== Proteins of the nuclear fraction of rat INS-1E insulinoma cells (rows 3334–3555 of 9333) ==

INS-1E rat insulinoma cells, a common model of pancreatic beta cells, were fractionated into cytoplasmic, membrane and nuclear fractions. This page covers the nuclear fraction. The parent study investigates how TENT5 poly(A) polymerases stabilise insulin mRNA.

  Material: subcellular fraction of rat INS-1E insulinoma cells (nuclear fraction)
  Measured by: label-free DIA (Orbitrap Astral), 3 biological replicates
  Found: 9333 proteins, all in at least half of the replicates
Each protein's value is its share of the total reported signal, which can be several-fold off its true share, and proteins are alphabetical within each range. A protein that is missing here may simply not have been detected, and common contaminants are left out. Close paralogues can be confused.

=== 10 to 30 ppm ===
  Trophinin (AABR07037520.1)
  Protein AAR2 homolog (Aar2)
  Actin binding LIM protein family, member 3 (Ablim3)
  Short-chain specific acyl-CoA dehydrogenase, mitochondrial (Acads)
  Acyl-CoA thioesterase 13 (Acot13)
  Acyl-CoA thioesterase 9 (Acot9)
  ADAM metallopeptidase domain 22 (Adam22)
  ADAM metallopeptidase with thrombospondin type 1 motif, 15 (Adamts15)
  1-acyl-sn-glycerol-3-phosphate acyltransferase delta (Agpat4)
  GDP-Man:Man(3)GlcNAc(2)-PP-Dol alpha-1,2-mannosyltransferase (Alg11)
  Amphoterin-induced protein 2 (Amigo2)
  Ankyrin repeat domain-containing protein 11 (Ankrd11)
  Ankyrin repeat domain containing 50 (Ankrd50)
  Anoctamin (Ano10)
  AP-3 complex subunit beta (Ap3b1)
  AP-3 complex subunit beta (Ap3b2)
  ADP-ribosylation factor 6 (Arf6)
  Rho guanine nucleotide exchange factor 17 (Arhgef17)
  Activating signal cointegrator 1 complex subunit 2 (Ascc2)
  Atlastin GTPase 2 (Atl2)
  Methylglutaconyl-CoA hydratase, mitochondrial (Auh)
  Beta-1,4-glucuronyltransferase 1 (B4gat1)
  Beta-secretase 2 (Bace2)
  Class A basic helix-loop-helix protein 15 (Bhlha15)
  Bleomycin hydrolase (Blmh)
  Voltage-dependent P/Q-type calcium channel subunit alpha (Cacna1a)
  Calmodulin regulated spectrin-associated protein family, member 3 (Camsap3)
  Coiled coil domain containing 88A (Ccdc88a)
  Coiled-coil domain-containing protein 93 (Ccdc93)
  Hsp90 co-chaperone Cdc37 (Cdc37)
  Cyclin-dependent kinase 8 (Cdk8)
  Phosphatidate cytidylyltransferase 2 (Cds2)
  CUGBP Elav-like family member 4 (Celf4)
  Citron rho-interacting kinase (Cit)
  CAP-GLY domain containing linker protein 2 (Clip2)
  Polyribonucleotide 5'-hydroxyl-kinase Clp1 (Clp1)
  Cytochrome c oxidase assembly protein COX20, mitochondrial (Cox20)
  Cyclic AMP-responsive element-binding protein 1 (Creb1)
  Cullin 1 (Cul1)
  Homeobox protein cut-like (Cux1)
  CWF19-like protein 1 (Cwf19l1)
  Diacylglycerol lipase-alpha (Dagla)
  Diacylglycerol lipase-beta (Daglb)
  Death-associated protein kinase 3 (Dapk3)
  Aspartate--tRNA ligase, cytoplasmic (Dars1)
  Dynactin subunit 5 (Dctn5)
  Probable ATP-dependent RNA helicase DDX20 (Ddx20)
  RNA helicase (Dhx58)
  Discs large MAGUK scaffold protein 2 (Dlg2)
  Distal membrane arm assembly component 1 (Dmac1)
  DmX-like protein 1 (Dmxl1)
  DnaJ homolog subfamily C member 7 (Dnajc7)
  dynamin GTPase (Dnm1)
  Deoxynucleotidyltransferase, terminal, interacting protein 2 (Dnttip2)
  A-type potassium channel modulatory protein DPP6 (Dpp6)
  Desmoplakin (Dsp)
  EPH-related receptor tyrosine kinase ligand 7 (Efna5)
  Ephrin type-A receptor 7 (Epha7)
  Endoplasmic reticulum-Golgi intermediate compartment protein (Ergic2)
  3'-5' exoribonuclease 1 (Eri1)
  Ess-2 splicing factor homolog (Ess2)
  Electron transfer flavoprotein-ubiquinone oxidoreductase, mitochondrial (Etfdh)
  Oxaloacetate tautomerase FAHD1, mitochondrial (Fahd1)
  Family with sequence similarity 184, member A (Fam184a)
  Protein FAM32A (Fam32a)
  Fatty acyl-CoA reductase (Far1)
  F-box/LRR-repeat protein 14 (Fbxl14)
  FLYWCH-type zinc finger 1 (Flywch1)
  FRY like transcription coactivator (Fryl)
  Friend virus susceptibility 1 (Fv1)
  Transcription factor GATA-6 (Gata6)
  Glycerophosphodiester phosphodiesterase 1 (Gde1)
  Beta-galactosidase (Glb1l2)
  Glutaredoxin-2, mitochondrial (Glrx2)
  Protein GOLM2 (Golm2)
  General transcription factor IIF subunit 1 (Gtf2f1)
  Serine/threonine-protein kinase haspin (Haspin)
  3-hydroxyisobutyrate dehydrogenase, mitochondrial (Hibadh)
  Heme oxygenase 2 (Hmox2)
  Heparanase (Hpse)
  Heparan sulfate 2-O-sulfotransferase 1 (Hs2st1)
  Hsp70-binding protein 1 (Hspbp1)
  Intraflagellar transport protein 122 homolog (Ift122)
  Immunoglobulin superfamily member 3 (Igsf3)
  Mitochondrial inner membrane protease subunit (Immp1l)
  Inhibitor of growth protein (Ing2)
  IST1 homolog (Ist1)
  AP-1 complex subunit gamma (Jph4)
  KN motif and ankyrin repeat domain-containing protein 2 (Kank2)
  KAT8 regulatory NSL complex subunit 3 (Kansl3)
  Histone acetyltransferase (Kat2a)
  Kinesin family member 4A (Kif4a)
  Kelch domain containing 8A (Klhdc8a)
  Cytosol aminopeptidase (Lap3)
  LMBR1 domain containing 2 (Lmbrd2)
  Leishmanolysin-like peptidase (Lmln)
  Lon protease homolog 2, peroxisomal (Lonp2)
  Ligand dependent nuclear receptor interacting factor 1 (Lrif1)
  LRR binding FLII interacting protein 1 (Lrrfip1)
  LSM14A mRNA processing body assembly factor (Lsm14a)
  MAF bZIP transcription factor K (Mafk)
  Mesencephalic astrocyte-derived neurotrophic factor (Manf)
  Microtubule-associated protein 1A (Map1a)
  non-specific serine/threonine protein kinase (Mast3)
  Acyl-coenzyme A thioesterase MBLAC2 (Mblac2)
  Mediator of RNA polymerase II transcription subunit 26 (Med26)
  U6 small nuclear RNA (adenine-(43)-N(6))-methyltransferase (Mettl16)
  Max-like protein X (Mlx)
  Mortality factor 4-like protein 1 (Morf4l1)
  M phase phosphoprotein 6 (Mphosph6)
  rRNA methyltransferase 1, mitochondrial (Mrm1)
  Large ribosomal subunit protein uL16m (Mrpl16)
  Large ribosomal subunit protein mL37 (Mrpl37)
  Large ribosomal subunit protein mL44 (Mrpl44)
  Mitochondrial ribosomal protein L55 (Mrpl55)
  Mitochondrial ribosomal protein S11 (Mrps11)
  Mitochondrial ribosomal protein S14 (Mrps14)
  LRRGT00031 (Mrps28)
  DNA mismatch repair protein (Msh2)
  Mitochondrial ubiquitin ligase activator of NFKB 1 (Mul1)
  Myosin-10 (Myh10)
  Myelin transcription factor 1-like protein (Myt1l)
  Alpha-N-acetylgalactosaminidase (Naga)
  Nectin cell adhesion molecule 2 (Nectin2)
  Transcriptional repressor NF-X1 (Nfx1)
  COUP transcription factor 2 (Nr2f2)
  Opa interacting protein 5 (Oip5)
  Oxysterol-binding protein (Osbpl7)
  Par-6 family cell polarity regulator beta (Pard6b)
  Protein mono-ADP-ribosyltransferase PARP12 (Parp12)
  Proprotein convertase subtilisin/kexin type 6 (Pcsk6)
  Pcyox1l protein (Pcyox1l)
  6-phosphofructo-2-kinase/fructose-2,6-bisphosphatase 2 (Pfkfb2)
  Progesterone immunomodulatory binding factor 1 (Pibf1)
  PRKCA-binding protein (Pick1)
  GPI-anchor transamidase component PIGS (Pigs)
  Phosphatidylinositol 4,5-bisphosphate 3-kinase catalytic subunit alpha isoform (Pik3ca)
  Peptidyl-prolyl cis-trans isomerase (Pin1)
  PBX/knotted 1 homeobox 1 (Pknox1)
  Plexin-A1 (Plxna1)
  GDP-fucose protein O-fucosyltransferase 1 (Pofut1)
  DNA polymerase beta (Polb)
  Periphilin-1 C-terminal domain-containing protein (Pphln1-ps1)
  Protein phosphatase 2, regulatory subunit B'', beta (Ppp2r3b)
  Palmitoyl-protein thioesterase 1 (Ppt1)
  Lysosomal Pro-X carboxypeptidase (Prcp)
  Protein kinase C iota type (Prkci)
  DNA-dependent protein kinase catalytic subunit (Prkdc)
  Proteasome subunit beta type-1 (Psmb1)
  Proteasome subunit beta type-3 (Psmb3)
  Sulfhydryl oxidase (Qsox2)
  Rab11 family-interacting protein 1 (Rab11fip1)
  Ras-related protein Rab-4B (Rab4b)
  Arginine--tRNA ligase, cytoplasmic (Rars1)
  Recombination signal binding protein for immunoglobulin kappa J region (Rbpj)
  Protein RER1 (Rer1)
  Regulated endocrine-specific protein 18 (Resp18)
  RIMS binding protein 3 (Rimbp3)
  E3 ubiquitin protein ligase (Rnf20)
  RNA-binding region-containing protein 3 (Rnpc3)
  Replication termination factor 2 (Rtf2)
  Runt-related transcription factor 1 (Runx1)
  S100P-binding protein (S100pbp)
  Stearoyl-CoA desaturase 2 (Scd2)
  Retinoid-inducible serine carboxypeptidase (Scpep1)
  Succinate dehydrogenase cytochrome b560 subunit, mitochondrial (Sdhc)
  NAD-dependent protein deacetylase sirtuin-7 (Sirt7)
  Solute carrier family 35 member E1 (Slc35e1)
  Choline transporter-like protein (Slc44a1)
  Y+L amino acid transporter 2 (Slc7a6)
  SWI/SNF-related matrix-associated actin-dependent regulator of chromatin subfamily A containing DEAD/H box 1 (Smarcad1)
  Sorting nexin-3 (Snx3)
  Spermatogenesis associated, serine-rich 2 (Spats2)
  Protein spinster homolog 1 (Spns1)
  Sterol regulatory element-binding protein 2 (Srebf2)
  Signal recognition particle 9 kDa protein (Srp9)
  Syntaxin 16 (Stx16)
  Syntaxin-17 (Stx17)
  Syntaxin binding protein 5L (Stxbp5l)
  Surfeit 2 (Surf2)
  TatD DNase domain containing 2 (Tatdn2)
  TBC1 domain family member 31 (Tbc1d31)
  Tubulin-specific chaperone A (Tbca)
  G/T mismatch-specific thymine DNA glycosylase (Tdg)
  Transcription elongation factor, mitochondrial (Tefm)
  Teneurin transmembrane protein 2 (Tenm2)
  Testis expressed 54 (Tex54)
  Protein THEM6 (Them6)
  Thrombospondin type-1 domain-containing protein 4 (Thsd4)
  TIA1 cytotoxic granule-associated RNA binding protein (Tia1)
  TLC domain-containing protein 1 (Tlcd1)
  Transmembrane protein 120A (Tmem120a)
  Complex I assembly factor TMEM126B, mitochondrial (Tmem126b)
  Transmembrane protein 237 (Tmem237)
  Triosephosphate isomerase (Tpi1)
  TraB domain containing (Trabd)
  Trafficking protein particle complex subunit 1 (Trappc1)
  Tripartite motif-containing protein 2 (Trim2)
  Tripartite motif-containing 8 (Trim8)
  Elongation factor Ts, mitochondrial (Tsfm)
  Tumor susceptibility gene 101 protein (Tsg101)
  Teashirt zinc finger homeobox 1 (Tshz1)
  Tetraspanin (Tspan7)
  TSPY-like 1 (Tspyl1)
  Tetratricopeptide repeat protein 19, mitochondrial (Ttc19)
  Tumor suppressor candidate 3 (Tusc3)
  Ubiquitin-like modifier-activating enzyme 1 (Uba1)
  Ubiquitin-associated domain-containing protein 2 (Ubac2)
  BRCA1-A complex subunit RAP80 (Uimc1)
  Ubiquitin carboxyl-terminal hydrolase (Usp29)
  USP6 N-terminal-like protein (Usp6nl)
  Vacuolar protein sorting-associated protein 37A (Vps37a)
  Wings apart-like protein homolog (Wapl)
  WD repeat domain 46 (Wdr46)
  WASP homolog associated with actin, golgi membranes and microtubules (Whamm)
  NEDD4-like E3 ubiquitin-protein ligase WWP1 (Wwp1)
  Protein YIPF3 (Yipf3)
  Zinc finger protein 280D (Zfp280d)
  Zinc finger protein 334 (Zfp334)
  Zinc finger protein 715 (Zfp715)
  Zinc finger protein 950 like 11 (Zfp950l11)
  histidine--tRNA ligase (Zmat2)